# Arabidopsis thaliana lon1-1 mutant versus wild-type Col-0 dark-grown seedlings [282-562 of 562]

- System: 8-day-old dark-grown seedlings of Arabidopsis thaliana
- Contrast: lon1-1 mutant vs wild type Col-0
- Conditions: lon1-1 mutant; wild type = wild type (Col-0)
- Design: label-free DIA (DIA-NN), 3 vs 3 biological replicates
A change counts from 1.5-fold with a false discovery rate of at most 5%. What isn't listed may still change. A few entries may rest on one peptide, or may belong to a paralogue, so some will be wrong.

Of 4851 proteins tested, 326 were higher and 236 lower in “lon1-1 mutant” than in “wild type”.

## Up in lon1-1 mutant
gene	accession	protein name	fold change	replicates agreeing
CCS	Q9LD47	Copper chaperone for superoxide dismutase, chloroplastic/cytosolic	2.1x	3/3
At2g37230	Q9ZUU3	Large ribosomal subunit protein mL102 (rPPR5)	2.1x	3/3
At1g05835	A8MS78	Uncharacterized protein At1g05835	2.1x	3/3
DELTA-OAT	Q9FNK4	Ornithine aminotransferase, mitochondrial	2.1x	3/3
OBAP2C	Q9C7N3	Oil body-associated protein 2C	2.1x	3/3
KRS	Q9C6P6	Stigma-specific STIG1-like protein 4	2x	3/3
RPP1A	Q8LCW9	Large ribosomal subunit protein P1w	2x	3/3
RH58	Q3E9C3	DEAD-box ATP-dependent RNA helicase 58, chloroplastic	2x	3/3
COQ3	O49354	Ubiquinone biosynthesis O-methyltransferase, mitochondrial	2x	3/3
ARPN	Q8LG89	Basic blue protein	2x	3/3
At5g09450	Q94B59	Pentatricopeptide repeat-containing protein At5g09450, mitochondrial	2x	3/3
ALDH22A1	Q0WSF1	Aldehyde dehydrogenase 22A1	2x	3/3
KPHMT2	Q9M315	3-methyl-2-oxobutanoate hydroxymethyltransferase 2, mitochondrial	2x	3/3
At3g13150	Q9LK58	Pentatricopeptide repeat-containing protein At3g13150	2x	3/3
RBG6	Q9FZ84	Small ribosomal subunit protein mS86	2x	3/3
PCMP-H66	Q9ZQE5	Pentatricopeptide repeat-containing protein At2g15690, mitochondrial	2x	3/3
PER69	Q96511	Peroxidase 69	2x	3/3
PILS5	Q9SHL8	Protein PIN-LIKES 5	2x	3/3
At1g80270/At1g15480	Q9C977	Pentatricopeptide repeat-containing protein At1g80270, mitochondrial	2x	3/3
HSD1	P0DKC5	11-beta-hydroxysteroid dehydrogenase 1A	2x	3/3
CSD1/CSD3	P24704	Superoxide dismutase [Cu-Zn] 1	2x	3/3
ycf3	P61843	Photosystem I assembly protein Ycf3	2x	3/3
At1g60770	O22714	Large ribosomal subunit protein mL101 (rPPR4)	2x	3/3
At4g12130	Q8L733	Putative transferase At4g12130, mitochondrial	2x	3/3
RRS1	C4B7M5	Disease resistance protein RRS1	1.9x	3/3
OL2	Q42431	Oleosin 20.3 kDa	1.9x	3/3
PMDH1/PMDH2	O82399	Malate dehydrogenase 1, peroxisomal	1.9x	3/3
ABA2	Q9C826	Xanthoxin dehydrogenase	1.9x	3/3
GBSS1	Q9MAQ0	Granule-bound starch synthase 1, chloroplastic/amyloplastic	1.9x	3/3
At5g65560	Q9LSL9	Pentatricopeptide repeat-containing protein At5g65560	1.9x	3/3
CSD2	O78310	Superoxide dismutase [Cu-Zn] 2, chloroplastic	1.9x	3/3
JAL33/JAL32/JAL16/…	O04311	Jacalin-related lectin 33	1.9x	3/3
LTPG17	Q8GYS8	Non-specific lipid transfer protein GPI-anchored 17	1.9x	3/3
TIM50	Q8VYE2	Mitochondrial import inner membrane translocase subunit TIM50	1.9x	3/3
JAL4	Q9LQ31	Jacalin-related lectin 4	1.9x	3/3
SEND1	Q9M2Z3	Single-strand DNA endonuclease 1	1.9x	3/3
NAD-ME1	Q9SIU0	NAD-dependent malic enzyme 1, mitochondrial	1.8x	3/3
At1g55660	Q1PFK0	F-box/LRR-repeat protein At1g55660	1.8x	3/3
RPS9M	Q8L6Z4	Small ribosomal subunit protein uS9m	1.8x	3/3
TRX9	Q9C9Y6	Thioredoxin H9	1.8x	3/3
CPN10	P34893	10 kDa chaperonin, mitochondrial	1.8x	3/3
COQ5	Q9LVC8	2-methoxy-6-polyprenyl-1,4-benzoquinol methylase, mitochondrial	1.8x	3/3
FBA4/FBA8/FBA6/…	F4KGQ0	Fructose-bisphosphate aldolase 4, cytosolic	1.8x	3/3
At1g06620	Q84MB3	1-aminocyclopropane-1-carboxylate oxidase homolog 1	1.8x	3/3
MVP1	Q7XA74	Inactive GDSL esterase/lipase-like protein 25	1.8x	3/3
AGT3	Q94AL9	Alanine--glyoxylate aminotransferase 2 homolog 2, mitochondrial	1.8x	3/3
YLMG1-1/YLMG1-2	Q9SRS3	YlmG homolog protein 1-1, chloroplastic	1.8x	3/3
RH47	Q8W4E1	DEAD-box ATP-dependent RNA helicase 47, mitochondrial	1.8x	3/3
RPS16-2	Q9LTS6	Small ribosomal subunit protein bS16m/bS16c	1.8x	3/3
XTH31	P93046	Xyloglucan endotransglucosylase/hydrolase protein 31	1.8x	3/3
At1g55890	Q9LG23	Small ribosomal subunit protein mS78 (rPPR3a)	1.8x	3/3
THA8L	Q9STF9	Protein THYLAKOID ASSEMBLY 8-like, chloroplastic	1.8x	3/3
SUS1/SUS2/SUS4/…	P49040	Sucrose synthase 1	1.8x	3/3
FTSH3/FTSH10	Q84WU8	ATP-dependent zinc metalloprotease FTSH 3, mitochondrial	1.8x	3/3
rsgA	Q4V399	Small ribosomal subunit biogenesis GTPase RsgA 1, mitochondrial	1.8x	3/3
HMGCL	O81027	Hydroxymethylglutaryl-CoA lyase, mitochondrial	1.8x	3/3
At5g65350	Q9FKQ3	Histone H3-like 5	1.8x	3/3
PUMP2	Q9ZWG1	Mitochondrial uncoupling protein 2	1.8x	3/3
At3g15590	Q9LRP6	Pentatricopeptide repeat-containing protein At3g15590, mitochondrial	1.8x	3/3
CRA1/CRB	P15455	12S seed storage protein CRA1	1.8x	3/3
At4g26390	O65595	Probable pyruvate kinase, cytosolic isozyme	1.8x	3/3
At3g53040/ECP63	Q9LF88	Late embryogenesis abundant protein At3g53040	1.8x	3/3
NFD3	Q8VZT8	Small ribosomal subunit protein uS11m	1.7x	3/3
NAGLU	Q9FNA3	Alpha-N-acetylglucosaminidase	1.7x	3/3
GSTU8	Q9SR36	Glutathione S-transferase U8	1.7x	3/3
MFDX1	Q9M0V0	Adrenodoxin-like protein 1, mitochondrial	1.7x	3/3
NFD5	Q8LEZ4	Small ribosomal subunit protein mS77 (rPPR2)	1.7x	3/3
ORRM6	Q9FX45	Organelle RRM domain-containing protein 6, chloroplastic	1.7x	3/3
CER1	F4HVY0	Very-long-chain aldehyde decarbonylase CER1	1.7x	3/3
rpl23-A	P61845	Large ribosomal subunit protein uL23cz/uL23cy	1.7x	3/3
At1g67320	Q84WJ2	Probable DNA primase large subunit	1.7x	3/3
At2g34740	O64583	Probable protein phosphatase 2C 28	1.7x	3/3
At2g44050	O80575	6,7-dimethyl-8-ribityllumazine synthase, chloroplastic	1.7x	3/3
VTE4	Q9ZSK1	Tocopherol O-methyltransferase, chloroplastic	1.7x	3/3
SBTI1.1	Q84WS0	Subtilisin-like protease SBT1.1	1.7x	3/3
At2g20020	Q9SL79	CRS2-associated factor 1, chloroplastic	1.7x	3/3
QCT	Q84WV9	Glutaminyl-peptide cyclotransferase	1.7x	3/3
LOX1/LOX5	Q06327	Linoleate 9S-lipoxygenase 1	1.7x	3/3
At2g19490	Q9ZUP2	DNA repair protein recA homolog 3, mitochondrial	1.7x	3/3
NDB3/NDB1/NDB2/…	F4JJJ3	External alternative NAD(P)H-ubiquinone oxidoreductase B3, mitochondrial	1.7x	3/3
TIC32	A2RVM0	Short-chain dehydrogenase TIC 32, chloroplastic	1.7x	3/3
TIC20-II	O82251	Protein TIC 20-II, chloroplastic	1.7x	3/3
ATTI4	Q8RYE7	Defensin-like protein 196	1.7x	3/3
CNX2	Q39055	GTP 3',8-cyclase, mitochondrial	1.7x	3/3
CLPX2/CLPX3/CLPX1	F4K7F6	CLP protease regulatory subunit CLPX2, mitochondrial	1.7x	3/3
MEFG2/MEFG1	F4IW10	Elongation factor G-2, mitochondrial	1.7x	3/3
SBE3	D2WL32	1,4-alpha-glucan-branching enzyme 3, chloroplastic/amyloplastic	1.7x	3/3
MFDX2	Q8S904	Adrenodoxin-like protein 2, mitochondrial	1.7x	3/3
MFP2	Q9ZPI5	Peroxisomal fatty acid beta-oxidation multifunctional protein MFP2	1.7x	3/3
SDH6	Q941A6	Succinate dehydrogenase subunit 6, mitochondrial	1.7x	3/3
ABCB4/ABCB2/ABCB11/…	O80725	ABC transporter B family member 4	1.7x	3/3
OXA1	Q42191	Mitochondrial inner membrane protein OXA1	1.7x	3/3
BGLU15/BGLU25/BGLU42/…	O64879	Beta-glucosidase 15	1.7x	3/3
psaC	A4QJY3	Photosystem I iron-sulfur center	1.7x	3/3
NANA	Q9LTW4	Aspartic proteinase NANA, chloroplast	1.7x	3/3
rps12-A	A4QJV5	Small ribosomal subunit protein uS12cz	1.7x	3/3
EFTS	Q5XF75	Elongation factor Ts, mitochondrial	1.7x	3/3
INVA	Q9FXA8	Alkaline/neutral invertase A, mitochondrial	1.7x	3/3
PXN	O04200	Peroxisomal nicotinamide adenine dinucleotide carrier	1.7x	3/3
At4g36390	Q8H0V1	CDK5RAP1-like protein	1.7x	3/3
SVR1	Q8L960	Putative ribosomal large subunit pseudouridine synthase SVR1, chloroplastic	1.6x	3/3
DIN4/BCDH BETA1	Q9LDY2	2-oxoisovalerate dehydrogenase subunit beta 2, mitochondrial	1.6x	3/3
AGAL1	Q9FT97	Alpha-galactosidase 1	1.6x	3/3
At5g46580	Q9LS25	Pentatricopeptide repeat-containing protein At5g46580, chloroplastic	1.6x	3/3
EDA2	Q1PF50	Probable serine protease EDA2	1.6x	3/3
FIGL1	F4JEX5	ATPase family AAA domain-containing protein FIGL1	1.6x	3/3
RPL2-N	P93311	Large ribosomal subunit protein uL2mz, N-terminal part	1.6x	3/3
TRX4	Q39239	Thioredoxin H4	1.6x	3/3
RPS10B/RPS10C/RPS10A	Q9FFS8	Small ribosomal subunit protein eS10y	1.6x	3/3
PDX11/PDX13	O80448	Pyridoxal 5'-phosphate synthase subunit PDX1.1	1.6x	3/3
CPN60/At2g33210	P29197	Chaperonin CPN60, mitochondrial	1.6x	3/3
TRZ2	Q8L633	tRNase Z TRZ2, chloroplastic	1.6x	3/3
GET3B/GET3C	A1L4Y1	ATPase GET3B	1.6x	3/3
ORLIKE	Q8VYD8	Protein ORANGE-LIKE, chloroplastic	1.6x	3/3
At3g47200	Q9SD53	UPF0481 protein At3g47200	1.6x	3/3
At5g56260	Q9FH13	Putative 4-hydroxy-4-methyl-2-oxoglutarate aldolase 3	1.6x	3/3
MSL1	Q8VZL4	Mechanosensitive ion channel protein 1, mitochondrial	1.6x	3/3
PSBP2/PSBP1	O49344	Putative oxygen-evolving enhancer protein 2-2	1.6x	3/3
EXPA4/EXPA3/EXPA9	O48818	Expansin-A4	1.6x	3/3
RPL38A	O22860	Large ribosomal subunit protein eL38z/eL38y	1.6x	3/3
JAL20/JAL11/JAL42	O80998	Jacalin-related lectin 20	1.6x	3/3
At4g23590	Q8VYP2	Probable aminotransferase TAT4	1.6x	3/3
RD22	Q08298	BURP domain protein RD22	1.6x	3/3
CSY2/CSY3	Q9LXS6	Citrate synthase 2, peroxisomal	1.6x	3/3
RH50	Q8GUG7	DEAD-box ATP-dependent RNA helicase 50	1.6x	3/3
PAP13	Q8S9M1	Probable plastid-lipid-associated protein 13, chloroplastic	1.6x	3/3
AP17	Q84WL9	AP-2 complex subunit sigma	1.6x	3/3
PYRB	P49077	Aspartate carbamoyltransferase, chloroplastic	1.6x	3/3
FK	Q9LDR4	Delta(14)-sterol reductase	1.6x	3/3
GCD1	Q9LVA9	Small ribosomal subunit protein mS75	1.6x	3/3
At1g47710	Q9S7T8	Serpin-ZX	1.6x	3/3
DSP4	Q940L5	Inositol diphosphatase DSP4	1.6x	3/3
GLN1-5/GLN1-2/GLN1-3	Q8GXW5	Glutamine synthetase cytosolic isozyme 1-5	1.6x	3/3
RPS6A/RPS6B	O48549	Small ribosomal subunit protein eS6z	1.6x	3/3
GH3.15	Q8GZ29	Indole-3-acetic acid-amido synthetase GH3.15	1.6x	3/3
GLX2-4	Q8LDW8	Probable hydroxyacylglutathione hydrolase 2, chloroplastic	1.6x	3/3
ECHIA	Q6NL24	Probable enoyl-CoA hydratase 1, peroxisomal	1.6x	3/3
At2g44510	O64885	Protein BCCIP homolog	1.6x	3/3
TIM44-2	Q5XF06	Mitochondrial import inner membrane translocase subunit TIM44-2	1.6x	3/3
BIO2	P54967	Biotin synthase, mitochondrial	1.6x	3/3
At1g17350	Q9LQI7	Probable complex I intermediate-associated protein 30	1.6x	3/3
At3g05190/At5g27410	Q8W0Z7	Branched-chain-amino-acid aminotransferase-like protein 1	1.6x	3/3
At2g40280	Q9SIZ3	Probable methyltransferase PMT23	1.6x	3/3
UGT78D2/UGT78D1	Q9LFJ8	Flavonol 3-O-glucosyltransferase	1.6x	3/3
AAPT1/AAPT2	O82567	Choline/ethanolaminephosphotransferase 1	1.6x	3/3
PMAT1	Q940Z5	Phenolic glucoside malonyltransferase 1	1.6x	3/3
HSP70-7/HSP70-6	Q9LTX9	Heat shock 70 kDa protein 7, chloroplastic	1.6x	3/3
Z-ISO	Q9SAC0	15-cis-zeta-carotene isomerase, chloroplastic	1.6x	3/3
GSTU16	Q9XIF8	Glutathione S-transferase U16	1.6x	3/3
PUMP1	O81845	Mitochondrial uncoupling protein 1	1.6x	3/3
PRXIIB	Q9XEX2	Peroxiredoxin-2B	1.6x	3/3
CID2	Q94AR4	Polyadenylate-binding protein-interacting protein 2	1.5x	3/3
AGM1	Q9C7F9	Arabinogalactan O-methyltransferase 1	1.5x	3/3
At1g51650	Q96253	ATP synthase subunit epsilon, mitochondrial	1.5x	3/3
ADNT1	O04619	Mitochondrial adenine nucleotide transporter ADNT1	1.5x	3/3
CAD1	Q9C7N2	MACPF domain-containing protein CAD1	1.5x	3/3
RPL5B/RPL5A	P49227	Large ribosomal subunit protein uL18y	1.5x	3/3
RPS10	P42797	Small ribosomal subunit protein uS10m	1.5x	3/3
PRA1F3/PRA1F4	Q9LIC6	PRA1 family protein F3	1.5x	3/3
P4H11	Q9SZT0	Probable prolyl 4-hydroxylase 11	1.5x	3/3
TGG1/TGG2	P37702	Myrosinase 1	1.5x	3/3
PYRD	P32746	Dihydroorotate dehydrogenase (quinone), mitochondrial	1.5x	3/3
AKRP	Q05753	Ankyrin repeat domain-containing protein, chloroplastic	1.5x	3/3
PBC2/PBC1	O81153	Proteasome subunit beta type-3-B	1.5x	3/3
GAUT4/GAUT8/GAUT9	Q93ZX7	Probable galacturonosyltransferase 4	1.5x	3/3
JAL34/PBP2/PBP1/…	O04310	Jacalin-related lectin 34	1.5x	3/3
UMK3/UMK2/UMK1	O04905	UMP-CMP kinase 3	1.5x	3/3
At1g77330	Q0WPW4	1-aminocyclopropane-1-carboxylate oxidase 5	1.5x	3/3
APC1/APC2/APC3	Q9FFF9	Anaphase-promoting complex subunit 1	1.5x	3/3
GRXS15	Q8LBK6	Monothiol glutaredoxin-S15, mitochondrial	1.5x	3/3
TENA_E	Q9ASY9	Bifunctional TENA-E protein	1.5x	3/3
ML5/ML3	Q8VWF5	Protein MEI2-like 5	1.5x	3/3
At1g26460	Q9FZD1	Pentatricopeptide repeat-containing protein At1g26460, mitochondrial	1.5x	3/3
At4g22235	Q6NMS3	Defensin-like protein 95	1.5x	3/3

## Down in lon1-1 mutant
symbol	accession	protein	fold change	replicates agreeing
AZI1	Q9SU35	pEARLI1-like lipid transfer protein 1	1.8x	3/3
At4g20840/At4g20830	Q9SVG3	Berberine bridge enzyme-like 21	1.8x	3/3
PYL4	O80920	Abscisic acid receptor PYL4	1.8x	3/3
SEOB	Q9SS87	Protein SIEVE ELEMENT OCCLUSION B	1.8x	3/3
BXL1	Q9FGY1	Beta-D-xylosidase 1	1.8x	3/3
RPA3A	Q9LXK1	Replication protein A 14 kDa subunit A	1.8x	3/3
PDE338	Q9M9H4	Protein PIGMENT DEFECTIVE 338, chloroplastic	1.8x	3/3
At5g59250	Q0WWW9	D-xylose-proton symporter-like 3, chloroplastic	1.8x	3/3
ND2	O05000	NADH-ubiquinone oxidoreductase chain 2	1.8x	3/3
GSTU18	Q9FUS9	Glutathione S-transferase U18	1.8x	3/3
PME17	O22149	Probable pectinesterase/pectinesterase inhibitor 17	1.8x	3/3
PME35/PME16	Q9LYT5	Probable pectinesterase/pectinesterase inhibitor 35	1.8x	3/3
CRK29	Q8S9L6	Cysteine-rich receptor-like protein kinase 29	1.8x	3/3
At3g03100	Q9M9M9	Probable NADH dehydrogenase [ubiquinone] 1 alpha subcomplex subunit 12	1.8x	3/3
TFIIS	Q9ZVH8	Transcription elongation factor TFIIS	1.8x	3/3
PHT1-4	Q96303	Inorganic phosphate transporter 1-4	1.8x	3/3
NSL1/At4g24290	Q9SGN6	MACPF domain-containing protein NSL1	1.8x	3/3
XYN3	F4JG10	Endo-1,4-beta-xylanase 3	1.8x	3/3
NAA20	Q8LGI8	N-terminal acetyltransferase B complex catalytic subunit NAA20	1.8x	3/3
CYS3	Q41906	Cysteine proteinase inhibitor 3	1.8x	3/3
LTI65	Q04980	Low-temperature-induced 65 kDa protein	1.7x	3/3
GBF1	P42774	G-box-binding factor 1	1.7x	3/3
SHH2	Q8RWJ7	Protein SAWADEE HOMEODOMAIN HOMOLOG 2	1.7x	3/3
SEOA	Q93XX2	Protein SIEVE ELEMENT OCCLUSION A	1.7x	3/3
LST8-1	Q9LV27	Target of rapamycin complex subunit LST8-1	1.7x	3/3
TATC	Q9SJV5	Sec-independent protein translocase protein TATC, chloroplastic	1.7x	3/3
BGAL10/BGAL2/BGAL5/…	Q9FN08	Beta-galactosidase 10	1.7x	3/3
At5g08530	Q9FNN5	NADH dehydrogenase [ubiquinone] flavoprotein 1, mitochondrial	1.7x	3/3
CuAOgamma1	Q8H1H9	Amine oxidase [copper-containing] gamma 1	1.7x	3/3
IDN2	Q8VZ79	Protein INVOLVED IN DE NOVO 2	1.7x	3/3
BGAL5/BGAL12/BGAL7/…	Q9MAJ7	Beta-galactosidase 5	1.7x	3/3
At3g12260	Q9LHI0	NADH dehydrogenase [ubiquinone] 1 alpha subcomplex subunit 6	1.7x	3/3
PATL6	Q9SCU1	Patellin-6	1.7x	3/3
GSTF4	Q84TK0	Glutathione S-transferase F4	1.7x	3/3
LKR/SDH	Q9SMZ4	Alpha-aminoadipic semialdehyde synthase	1.7x	3/3
REM1.4	Q9FFA5	Remorin 1.4	1.7x	3/3
TIK	Q0WSX8	TIR domain-containing protein	1.7x	3/3
At4g12770/AUXI1	Q0WQ57	Auxilin-related protein 2	1.7x	3/3
SYP41/SYP43/SYP42	O65359	Tlg2p-like protein a	1.7x	3/3
GATC	F4JV80	Glutamyl-tRNA(Gln) amidotransferase subunit C, chloroplastic/mitochondrial	1.7x	3/3
EXL2/EXL4	Q9FE06	Protein EXORDIUM-like 2	1.7x	3/3
ENODL17	Q39131	Early nodulin-like protein 17	1.7x	3/3
At5g22580	Q9FK81	Stress-response A/B barrel domain-containing protein At5g22580	1.6x	3/3
RH28	Q9ZRZ8	DEAD-box ATP-dependent RNA helicase 28	1.6x	3/3
PIP2-6	Q9ZV07	Probable aquaporin PIP2-6	1.6x	3/3
DMR6	Q9FLV0	Protein DOWNY MILDEW RESISTANCE 6	1.6x	3/3
BZIP16/BZIP68	Q501B2	bZIP transcription factor 16	1.6x	3/3
ARL8D/ARL8A/ARL8B	F4IZ82	ADP-ribosylation factor-like protein 8d	1.6x	3/3
TOM2AH2/TOM2AH1	Q93XY5	Tetraspanin-18	1.6x	3/3
At4g27700	Q94A65	Rhodanese-like domain-containing protein 14, chloroplastic	1.6x	3/3
SERK1/BAK1	Q94AG2	Somatic embryogenesis receptor kinase 1	1.6x	3/3
FRO1	Q9FJW4	NADH dehydrogenase [ubiquinone] iron-sulfur protein 4, mitochondrial	1.6x	3/3
MFT	Q9XFK7	Protein MOTHER of FT and TFL1	1.6x	3/3
PFC1	O65090	Ribosomal RNA small subunit methyltransferase, chloroplastic	1.6x	3/3
RIN4	Q8GYN5	RPM1-interacting protein 4	1.6x	3/3
COX6A	Q9T070	Cytochrome c oxidase subunit 6a, mitochondrial	1.6x	3/3
ZDP	Q84JE8	Polynucleotide 3'-phosphatase ZDP	1.6x	3/3
SOBIR1	Q9SKB2	Leucine-rich repeat receptor-like serine/threonine/tyrosine-protein kinase SOBIR1	1.6x	3/3
PDF2.2	Q39182	Defensin-like protein 2	1.6x	3/3
At2g39530	Q8GWD5	CASP-like protein 4D1	1.6x	3/3
AMSH3	Q5PNU3	AMSH-like ubiquitin thioesterase 3	1.6x	3/3
PER62	Q9FKA4	Peroxidase 62	1.6x	3/3
YLS8	Q9FE62	Thioredoxin-like protein YLS8	1.6x	3/3
OSM34	P50700	Osmotin-like protein OSM34	1.6x	3/3
ESM1	Q9LJG3	GDSL esterase/lipase ESM1	1.6x	3/3
ASE1/ASE2/ASE3	Q9SI61	Amidophosphoribosyltransferase 1, chloroplastic	1.6x	3/3
CIB22	Q945M1	NADH dehydrogenase [ubiquinone] 1 beta subcomplex subunit 9	1.6x	3/3
SKS1	Q8VXX5	Monocopper oxidase-like protein SKS1	1.6x	3/3
OEP163	O48528	Outer envelope pore protein 16-3, chloroplastic/mitochondrial	1.6x	3/3
At5g18500/At3g17420	Q8LEB6	Probable receptor-like protein kinase At5g18500	1.6x	3/3
At1g07440/At2g29300/TRI	P0DKI3	Tropinone reductase homolog At1g07440	1.6x	3/3
LLG1	Q9FKT1	GPI-anchored protein LLG1	1.6x	3/3
RID2	Q9LVD0	18S rRNA (guanine-N(7))-methyltransferase RID2	1.6x	3/3
LTP6	Q9LDB4	Non-specific lipid-transfer protein 6	1.6x	3/3
NRT3.1	Q9FGS5	High-affinity nitrate transporter 3.1	1.6x	3/3
TT10	Q84J37	Laccase-15	1.6x	3/3
UGT76C2	Q9FIA0	UDP-glycosyltransferase 76C2	1.6x	3/3
PCR8	Q9M815	Protein PLANT CADMIUM RESISTANCE 8	1.6x	3/3
UBC23	Q9ZVX1	Probable ubiquitin-conjugating enzyme E2 23	1.6x	3/3
HPD	P93836	4-hydroxyphenylpyruvate dioxygenase	1.5x	3/3
RH7	Q39189	DEAD-box ATP-dependent RNA helicase 7	1.5x	3/3
PHOX1/PHOX4/PHOX3	F4IRM4	Protein PHOX1	1.5x	3/3
At1g54610	Q9ZVM9	Probable serine/threonine-protein kinase At1g54610	1.5x	3/3
CPK7/CPK8/CPK32/…	Q38873	Calcium-dependent protein kinase 7	1.5x	3/3
MDAR3	Q9SR59	Monodehydroascorbate reductase 3	1.5x	3/3
ND1	P92558	NADH-ubiquinone oxidoreductase chain 1	1.5x	3/3
At1g06650/At1g06640/At5g59540/…	Q8H1S4	1-aminocyclopropane-1-carboxylate oxidase homolog 3	1.5x	3/3
CRWN3	Q9CA42	Protein CROWDED NUCLEI 3	1.5x	3/3
HISN7	Q6NPM8	Bifunctional phosphatase IMPL2, chloroplastic	1.5x	3/3
At5g40670	P57758	Cystinosin homolog	1.5x	3/3
URH1	Q9SJM7	Uridine nucleosidase 1	1.5x	3/3
KAKU4	Q949W6	Protein KAKU4	1.5x	3/3
At1g07650/At1g53430/At1g53440/…	C0LGE0	Probable LRR receptor-like serine/threonine-protein kinase At1g07650	1.5x	3/3
TOM2A	Q9C5W7	Tobamovirus multiplication protein 2A	1.5x	3/3
NIC1	Q8S8F9	Nicotinamidase 1	1.5x	3/3
CRR6	O82258	Protein CHLORORESPIRATORY REDUCTION 6, chloroplastic	1.5x	3/3
AVT6A	Q9LI61	Amino acid transporter AVT6A	1.5x	3/3
NPC3	Q9SRQ6	Non-specific phospholipase C3	1.5x	3/3
RTNLB1/RTNLB2	Q9SUR3	Reticulon-like protein B1	1.5x	3/3
FD3	Q9ZQG8	Ferredoxin-3, chloroplastic	1.5x	3/3
PUB13	Q9SNC6	U-box domain-containing protein 13	1.5x	3/3
SCPL9/SCPL11/SCPL1/…	O64811	Serine carboxypeptidase-like 9	1.5x	3/3
EML3/EML1	F4K2F0	Protein EMSY-LIKE 3	1.5x	3/3
NPF1.2	Q9M817	Protein NRT1/ PTR FAMILY 1.2	1.5x	3/3
SCPL8	Q8RUW5	Serine carboxypeptidase-like 8	1.5x	3/3
CBP20	Q9XFD1	Nuclear cap-binding protein subunit 2	1.5x	3/3
I-2	Q9LTK0	Protein phosphatase inhibitor 2	1.5x	3/3